At4g00090 (AT4g00090/F6N15_8), Arabidopsis thaliana [AT4G00090]

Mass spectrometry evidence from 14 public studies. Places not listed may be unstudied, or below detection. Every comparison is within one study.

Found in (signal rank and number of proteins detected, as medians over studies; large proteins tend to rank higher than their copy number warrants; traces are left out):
* root | no. 1100 of 7100 (4 studies, 660 to 2100)
* dry seed | no. 1000 of 2800 (1 study)
* seed | no. 1900 of 7800 (1 study)
* mature pollen | no. 1300 of 3700 (1 study)
* whole plant | no. 3300 of 6500 (3 studies, 2300 to 4000)

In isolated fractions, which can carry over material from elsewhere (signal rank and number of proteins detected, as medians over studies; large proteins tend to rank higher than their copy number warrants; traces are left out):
* seed, polysomes | no. 1200 of 5300 (1 study)

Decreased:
* carbon starvation vs control with carbon, in atg5 knockout — Arabidopsis thaliana plants — 2× (n=4)
* carbon starvation vs control with carbon, in atg7 knockout — Arabidopsis thaliana plants — 2× (n=4)
* carbon starvation vs control with carbon, in atg8 nine-gene mutant — Arabidopsis thaliana plants — 1.7× (n=4)

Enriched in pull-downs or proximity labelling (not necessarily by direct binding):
* CASP1-TurboID vs cytosolic TurboID — streptavidin pull-downs from roots of Arabidopsis thaliana seedlings fed biotin — 6.9× (n=3)
* AHA-labelled click enrichment vs no-AHA control — click-enriched newly synthesized proteins from Arabidopsis thaliana seedlings — 2.1× (n=4)
* TurboID-ROP6 pull-down vs TurboID-YFP alone, both mock-treated — streptavidin pull-downs from 7-day-old Arabidopsis thaliana seedlings expressing TurboID-Venus-ROP6 vs streptavidin pull-downs from 7-day-old Arabidopsis thaliana seedlings expressing TurboID-YFP — quantified only in ROP6 mock (n=3)